BT_0837 (ATP-dependent protease) in Bacteroides thetaiotaomicron [Q8A9H8]

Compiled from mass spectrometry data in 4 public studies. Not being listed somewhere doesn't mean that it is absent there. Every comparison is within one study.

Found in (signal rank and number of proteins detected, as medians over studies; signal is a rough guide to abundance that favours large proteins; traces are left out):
• cultured cells (Bacteroides thetaiotaomicron with Agathobacter rectalis)  rank 180 of 2000 (1 study)
• cultured cells  rank 400 of 2000 (3 studies, 180 to 490)

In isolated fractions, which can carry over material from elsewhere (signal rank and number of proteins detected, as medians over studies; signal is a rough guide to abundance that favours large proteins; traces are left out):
• cultured cells, membranes  rank 470 of 3200 (1 study)

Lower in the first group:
• whole cells of Bacteroides thetaiotaomicron VPI-5482; rokA (glucokinase) deletion vs wild type: 1.6× (n=5)
• whole cells of Bacteroides thetaiotaomicron VPI-5482; rokA deletion in ppGpp0 background vs ppGpp0 alone: 1.8× (n=6)